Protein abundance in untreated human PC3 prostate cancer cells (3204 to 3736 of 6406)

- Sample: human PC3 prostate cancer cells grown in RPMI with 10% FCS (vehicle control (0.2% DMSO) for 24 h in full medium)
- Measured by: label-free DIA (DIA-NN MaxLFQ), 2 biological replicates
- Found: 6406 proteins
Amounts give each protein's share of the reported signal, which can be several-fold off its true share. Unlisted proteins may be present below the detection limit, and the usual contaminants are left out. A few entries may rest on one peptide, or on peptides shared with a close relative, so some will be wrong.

rank,symbol,share (ppm),detected_in
3204,KTI12,26,2/2
3205,IDH3G,26,1/2
3206,CHAC2,26,2/2
3207,TMEM209,26,2/2
3208,L2HGDH,26,2/2
3209,DNAH9,26,1/2
3210,CCZ1B/CCZ1,26,2/2
3211,ACADSB,26,2/2
3212,EXOSC2,26,2/2
3213,AP1S1,26,2/2
3214,CCDC90B,26,2/2
3215,GGPS1,26,2/2
3216,TSC22D2,26,2/2
3217,SPAG1,26,2/2
3218,TFB1M,26,2/2
3219,H2AX,26,2/2
3220,GPRIN1,26,2/2
3221,STXBP3,26,2/2
3222,MCCC2,26,2/2
3223,MMS19,26,2/2
3224,PEX1,26,2/2
3225,DECR2,26,2/2
3226,CWC22,26,1/2
3227,SH3PXD2B,26,2/2
3228,MTERF3,26,2/2
3229,KGD4,26,2/2
3230,ABCB7,26,2/2
3231,ANKHD1,26,2/2
3232,DDI2,26,2/2
3233,TRIM33,26,2/2
3234,L1RE1,26,2/2
3235,FN1,26,2/2
3236,CENPH,26,2/2
3237,ELMO2,26,2/2
3238,PRRC2A,26,2/2
3239,ERCC2,26,2/2
3240,TRIOBP,26,2/2
3241,SUOX,26,2/2
3242,ALDH5A1,26,2/2
3243,TDRKH,26,2/2
3244,MICAL2,26,2/2
3245,SUPT16H,26,2/2
3246,FANCI,26,2/2
3247,MED12,26,2/2
3248,GOLGA2,26,2/2
3249,LAMTOR4,26,2/2
3250,RRAGC,26,2/2
3251,SDSL,26,2/2
3252,ZNF830,26,2/2
3253,ITFG1,26,2/2
3254,RFTN1,26,2/2
3255,WDR46,26,2/2
3256,WIZ,26,2/2
3257,BACH1,26,2/2
3258,PFDN4,25,2/2
3259,BMI1,25,2/2
3260,DHX37,25,2/2
3261,TMEM126B,25,2/2
3262,FBLN1,25,2/2
3263,NT5C3A,25,2/2
3264,AGO2,25,2/2
3265,ABCF1,25,2/2
3266,DDX47,25,2/2
3267,TEX10,25,2/2
3268,MED4,25,2/2
3269,HTRA2,25,2/2
3270,FNBP1,25,2/2
3271,ULK1,25,1/2
3272,FUCA2,25,2/2
3273,AIFM2,25,2/2
3274,PDK2,25,2/2
3275,DHCR24,25,2/2
3276,KLC4,25,2/2
3277,WDR5,25,2/2
3278,SRGAP2,25,2/2
3279,MDP1,25,2/2
3280,TRIM58,25,2/2
3281,CCDC134,25,2/2
3282,RPRD2,25,2/2
3283,NCDN,25,2/2
3284,VPS26B,25,2/2
3285,COMMD3,25,2/2
3286,PLEKHA6,25,2/2
3287,RASA1,25,2/2
3288,UBXN4,25,2/2
3289,HINT3,25,2/2
3290,GTF3C3,25,2/2
3291,FZD6,25,2/2
3292,ILRUN,25,2/2
3293,PSEN1,25,2/2
3294,SEC14L2,25,2/2
3295,KIF22,25,2/2
3296,UBE2H,25,2/2
3297,MORF4L1,25,2/2
3298,KYAT3,25,2/2
3299,LIX1L,25,2/2
3300,PYM1,25,2/2
3301,PRKAB1,25,2/2
3302,SEC24B,25,2/2
3303,CLDND1,25,2/2
3304,CHMP7,25,2/2
3305,WDFY1,25,2/2
3306,WDR75,25,2/2
3307,ARAP1,25,2/2
3308,TFIP11,25,2/2
3309,ROCK1,25,2/2
3310,RHOT2,25,2/2
3311,GOLPH3,25,2/2
3312,SFT2D2,25,2/2
3313,DCP1A,25,2/2
3314,TNRC6B,25,2/2
3315,TPR,25,2/2
3316,ALDH3A1,25,2/2
3317,IFT81,25,2/2
3318,FAHD2A,25,2/2
3319,EIF3C,25,2/2
3320,DEK,25,2/2
3321,PEX13,25,2/2
3322,BAK1,25,2/2
3323,MMAB,25,2/2
3324,NF2,25,2/2
3325,MAOA,25,2/2
3326,OSBPL1A,25,2/2
3327,SLC25A16,25,2/2
3328,PPP2R5C,25,2/2
3329,MFF,25,2/2
3330,NOLC1,25,2/2
3331,NDUFS6,25,2/2
3332,APLP2,25,2/2
3333,CCDC137,25,2/2
3334,VPS18,24,2/2
3335,SMAD4,24,2/2
3336,ACSS2,24,2/2
3337,THOC5,24,2/2
3338,RABGGTB,24,2/2
3339,LRCH3,24,2/2
3340,MCAT,24,2/2
3341,METTL3,24,2/2
3342,NECAP1,24,2/2
3343,COPG2,24,2/2
3344,HBS1L,24,2/2
3345,AFTPH,24,2/2
3346,INF2,24,2/2
3347,PROSER2,24,2/2
3348,SEMA7A,24,2/2
3349,ZFAND6,24,2/2
3350,PLEKHO2,24,2/2
3351,CRYL1,24,2/2
3352,TRRAP,24,2/2
3353,TMX4,24,2/2
3354,MSH6,24,2/2
3355,PPP1R9B,24,2/2
3356,TLK2,24,2/2
3357,MFN1,24,2/2
3358,PLIN2,24,2/2
3359,HAUS1,24,2/2
3360,SHARPIN,24,2/2
3361,SMG9,24,2/2
3362,LYZ,24,2/2
3363,PLGRKT,24,2/2
3364,RPL35,24,2/2
3365,RPS6KA4,24,2/2
3366,POLR3C,24,2/2
3367,HIF1AN,24,2/2
3368,GMPR2,24,2/2
3369,LIMS1,24,2/2
3370,EEA1,24,2/2
3371,TUBGCP2,24,2/2
3372,WAC,24,2/2
3373,HIBCH,24,2/2
3374,MAN1A1,24,2/2
3375,MVP,24,2/2
3376,NT5DC3,24,2/2
3377,UTP20,24,2/2
3378,MYO1D,24,2/2
3379,NBAS,24,2/2
3380,NFKBIE,24,2/2
3381,ELAC1,24,1/2
3382,SDE2,24,2/2
3383,HERC2,24,2/2
3384,MARS2,24,2/2
3385,STARD10,24,2/2
3386,CAPN7,24,2/2
3387,SH3BP1,24,2/2
3388,OTUD7B,24,2/2
3389,CCNF,24,2/2
3390,ZC3H7B,24,2/2
3391,NUDT9,24,2/2
3392,MTARC1,24,2/2
3393,ZNF280C,24,2/2
3394,PARG,24,2/2
3395,DNAAF10,24,2/2
3396,PRXL2B,24,2/2
3397,ARMC10,24,2/2
3398,INTS12,24,2/2
3399,RPS27L,24,2/2
3400,ATP6V1H,24,2/2
3401,RELCH,24,2/2
3402,ARHGEF7,24,2/2
3403,AVEN,24,2/2
3404,CWF19L1,24,2/2
3405,RPUSD2,24,2/2
3406,TIMM29,24,2/2
3407,ARSA,24,2/2
3408,RPL36AL,24,2/2
3409,FBXO28,24,2/2
3410,DHRS1,23,2/2
3411,FADS2,23,2/2
3412,MIPEP,23,2/2
3413,C6orf89,23,2/2
3414,KIAA2013,23,2/2
3415,MTX3,23,2/2
3416,PTPRA,23,1/2
3417,STK38,23,2/2
3418,IBA57,23,2/2
3419,SCAF4,23,2/2
3420,RPP30,23,2/2
3421,FBXO45,23,2/2
3422,OGFOD2,23,2/2
3423,CEP55,23,2/2
3424,MPP1,23,2/2
3425,PMS2,23,1/2
3426,CHDH,23,1/2
3427,HECTD3,23,2/2
3428,TBCEL,23,2/2
3429,SPDL1,23,2/2
3430,SKA3,23,2/2
3431,MAD1L1,23,2/2
3432,FLOT2,23,2/2
3433,BCL2L13,23,2/2
3434,PEA15,23,2/2
3435,COG5,23,2/2
3436,DNTTIP1,23,2/2
3437,PKN1,23,2/2
3438,XRCC4,23,2/2
3439,WIPF2,23,2/2
3440,RNF2,23,2/2
3441,VAMP4,23,2/2
3442,CHD4,23,2/2
3443,CDC40,23,2/2
3444,PIGT,23,2/2
3445,SYMPK,23,2/2
3446,SAFB2,23,2/2
3447,STX3,23,2/2
3448,POM121,23,2/2
3449,NDUFB9,23,2/2
3450,ITCH,23,2/2
3451,UBAC1,23,2/2
3452,NIPSNAP3A,23,2/2
3453,TMEM30A,23,2/2
3454,PDP1,23,2/2
3455,ITGA5,23,2/2
3456,VPS53,23,2/2
3457,TOM1L1,23,2/2
3458,TTC27,23,2/2
3459,MYL4,23,2/2
3460,MAP2,23,2/2
3461,CC2D1B,23,2/2
3462,EPDR1,23,2/2
3463,GEMIN8,23,2/2
3464,LYAR,23,2/2
3465,APOL2,23,2/2
3466,CLIP1,23,2/2
3467,STX18,23,2/2
3468,GCA,23,2/2
3469,PYGO2,23,2/2
3470,SYNRG,23,2/2
3471,LYRM7,23,2/2
3472,DSN1,23,2/2
3473,AFG2B,23,2/2
3474,NHLRC2,23,2/2
3475,AGL,23,2/2
3476,GTF2E1,23,2/2
3477,RYBP,23,2/2
3478,NDUFAF3,23,2/2
3479,MARK2,23,2/2
3480,LOX,23,1/2
3481,BLOC1S4,23,2/2
3482,EXOSC8,23,2/2
3483,DYNLT1,23,2/2
3484,GEMIN4,23,2/2
3485,NCK1,23,2/2
3486,MTFR1L,23,2/2
3487,USP54,23,2/2
3488,CLEC3B,23,2/2
3489,ARL2BP,23,2/2
3490,AKR1E2,23,1/2
3491,PPP4R3A,23,2/2
3492,RBM34,23,2/2
3493,TM9SF4,23,2/2
3494,MACROD1,23,2/2
3495,ARMC8,23,2/2
3496,SYF2,23,2/2
3497,ANAPC2,23,2/2
3498,POLR2A,23,2/2
3499,HEATR3,22,2/2
3500,ABHD16A,22,2/2
3501,RNASEH2B,22,2/2
3502,TAOK3,22,2/2
3503,EXOG,22,2/2
3504,GLCE,22,1/2
3505,FECH,22,2/2
3506,LIG1,22,2/2
3507,PPP2R5A,22,2/2
3508,NCBP2,22,2/2
3509,SVIP,22,2/2
3510,ZNF703,22,2/2
3511,BAZ1B,22,2/2
3512,EDF1,22,2/2
3513,UNG,22,2/2
3514,PIP4K2B,22,2/2
3515,ASAP1,22,2/2
3516,MALT1,22,2/2
3517,SYNJ2,22,2/2
3518,VPS37A,22,2/2
3519,RPF1,22,2/2
3520,PPP2CB,22,2/2
3521,NARS2,22,2/2
3522,PIGS,22,2/2
3523,FMOD,22,2/2
3524,BHLHA9,22,1/2
3525,ATP6V0C,22,1/2
3526,GNL3L,22,2/2
3527,RAB33B,22,2/2
3528,OPLAH,22,2/2
3529,BTAF1,22,2/2
3530,CRYAA,22,2/2
3531,SPINT2,22,2/2
3532,GOLGA6L22,22,2/2
3533,YIPF5,22,2/2
3534,CKAP2,22,2/2
3535,PHPT1,22,2/2
3536,KEAP1,22,2/2
3537,SHMT1,22,2/2
3538,MCU,22,2/2
3539,PABPC3,22,2/2
3540,KRTCAP2,22,2/2
3541,PRKAR2B,22,1/2
3542,CDAN1,22,2/2
3543,AKT1S1,22,2/2
3544,XXYLT1,22,2/2
3545,ARHGAP5,22,2/2
3546,SNTB1,22,2/2
3547,VPS37C,22,2/2
3548,EVPL,22,2/2
3549,ASCC3,22,2/2
3550,HELZ2,22,2/2
3551,ASCC2,22,2/2
3552,TRIP4,22,2/2
3553,GALNT7,22,2/2
3554,GDF15,22,2/2
3555,WBP11,22,2/2
3556,FMR1,22,2/2
3557,PALS2,22,2/2
3558,RUFY1,22,2/2
3559,PACS1,22,2/2
3560,COMMD4,22,2/2
3561,AGRN,22,2/2
3562,POLB,22,2/2
3563,COX20,22,2/2
3564,NDC1,21,2/2
3565,ASAP2,21,2/2
3566,ATPAF1,21,2/2
3567,ENOPH1,21,2/2
3568,ADH4,21,2/2
3569,RMND5A,21,2/2
3570,MOV10,21,2/2
3571,GSTT1,21,2/2
3572,RUFY2,21,2/2
3573,TIMP2,21,2/2
3574,MON2,21,2/2
3575,MTOR,21,2/2
3576,PIP4K2A,21,2/2
3577,METTL26,21,2/2
3578,CTBP2,21,2/2
3579,DAB2,21,2/2
3580,LAMC1,21,2/2
3581,DCAF13,21,2/2
3582,WRNIP1,21,2/2
3583,GGA2,21,2/2
3584,GTF3C2,21,2/2
3585,DPH2,21,2/2
3586,MAP1S,21,2/2
3587,BCKDK,21,2/2
3588,SHTN1,21,2/2
3589,PTPRC,21,2/2
3590,PLXNB2,21,2/2
3591,LTN1,21,2/2
3592,EIF1AD,21,2/2
3593,RBM5,21,2/2
3594,PVR,21,2/2
3595,NOL6,21,2/2
3596,DOCK5,21,2/2
3597,WIPI2,21,2/2
3598,RNF214,21,2/2
3599,TEX30,21,2/2
3600,CALCOCO2,21,2/2
3601,HSD17B7,21,2/2
3602,KDM5B,21,2/2
3603,MIOS,21,2/2
3604,KNTC1,21,2/2
3605,USP24,21,2/2
3606,MRPL58,21,2/2
3607,LIG3,21,2/2
3608,TPRKB,21,2/2
3609,MAP4K4,21,2/2
3610,BAG4,21,2/2
3611,TRNAU1AP,21,2/2
3612,AQR,21,2/2
3613,CRTC2,21,2/2
3614,CHAMP1,21,2/2
3615,RUSC1,21,2/2
3616,KIAA1217,21,2/2
3617,LSM1,21,2/2
3618,CORO1A,21,2/2
3619,LANCL2,21,2/2
3620,RIPK1,21,2/2
3621,STEAP3,21,2/2
3622,RABEP2,21,2/2
3623,INPP5F,21,2/2
3624,TNFRSF10B,21,2/2
3625,SLC2A1,21,2/2
3626,DDX27,21,2/2
3627,PHACTR4,21,2/2
3628,FXR2,21,2/2
3629,TCEAL4,21,2/2
3630,MIEN1,21,2/2
3631,CNOT11,21,2/2
3632,SLC39A1,21,2/2
3633,SMAP1,21,2/2
3634,DNHD1,21,1/2
3635,LMF2,21,2/2
3636,CFL2,21,2/2
3637,ALG5,21,2/2
3638,MUL1,21,2/2
3639,SUSD2,21,1/2
3640,ELMOD2,21,2/2
3641,RBM15,21,2/2
3642,MBLAC2,21,2/2
3643,ST3GAL4,21,2/2
3644,BIRC6,21,2/2
3645,PDPK1,21,2/2
3646,METTL1,21,2/2
3647,ESRP2,21,2/2
3648,GINS1,21,2/2
3649,YTHDC2,21,2/2
3650,AGAP3,21,2/2
3651,NEK7,21,2/2
3652,UBXN6,21,2/2
3653,TMEM165,21,2/2
3654,DAP,21,2/2
3655,BRAP,21,2/2
3656,GOLGA5,21,2/2
3657,SNX4,21,2/2
3658,CRYBG3,21,2/2
3659,TXNRD2,21,2/2
3660,XAB2,21,2/2
3661,MED27,21,2/2
3662,CCNK,21,2/2
3663,TUFT1,20,2/2
3664,NDE1,20,2/2
3665,YJU2,20,2/2
3666,BRD8,20,2/2
3667,CDS2,20,2/2
3668,SULF2,20,2/2
3669,SSH3,20,2/2
3670,MMUT,20,2/2
3671,HDHD2,20,2/2
3672,CRTC1,20,2/2
3673,CRBN,20,2/2
3674,SNX12,20,2/2
3675,RAB3A,20,2/2
3676,SPTY2D1,20,2/2
3677,ABHD5,20,2/2
3678,EHBP1L1,20,2/2
3679,CCDC97,20,2/2
3680,HDAC2,20,2/2
3681,RABGGTA,20,2/2
3682,PIGK,20,2/2
3683,ARHGAP31,20,2/2
3684,TDP2,20,2/2
3685,MYO9B,20,2/2
3686,ALMS1,20,1/2
3687,PNKD,20,1/2
3688,PLEKHA5,20,2/2
3689,MRPL28,20,1/2
3690,SLC39A7,20,2/2
3691,CIB1,20,2/2
3692,MAD2L1BP,20,2/2
3693,MTHFD1L,20,2/2
3694,GLA,20,2/2
3695,CBX8,20,2/2
3696,PTK2B,20,1/2
3697,ASMTL,20,2/2
3698,POU2F1,20,2/2
3699,CCDC167,20,2/2
3700,CROT,20,2/2
3701,LGMN,20,2/2
3702,DNAJC13,20,2/2
3703,BAG1,20,2/2
3704,ABLIM3,20,2/2
3705,GNL1,20,2/2
3706,EFL1,20,2/2
3707,PDIA5,20,2/2
3708,CEP41,20,2/2
3709,BIN3,20,2/2
3710,PKMYT1,20,2/2
3711,MINDY3,20,2/2
3712,EXOSC7,20,2/2
3713,PIK3C3,20,2/2
3714,VPS33A,20,2/2
3715,MAP9,20,2/2
3716,GSK3A,20,2/2
3717,CDR2L,20,2/2
3718,RIMOC1,20,2/2
3719,NFKBIA,20,2/2
3720,GTPBP3,20,2/2
3721,TNFAIP8,20,2/2
3722,SLC33A1,20,2/2
3723,NRGN,20,2/2
3724,DDX49,20,2/2
3725,SMG8,20,2/2
3726,PTS,20,2/2
3727,GTF3C5,20,2/2
3728,NUDT2,20,2/2
3729,SUMF2,20,2/2
3730,MLH1,20,2/2
3731,HINT2,20,2/2
3732,NCOA2,20,2/2
3733,MRFAP1,20,2/2
3734,AVL9,20,2/2
3735,AFG2A,20,2/2
3736,NR2C2AP,20,2/2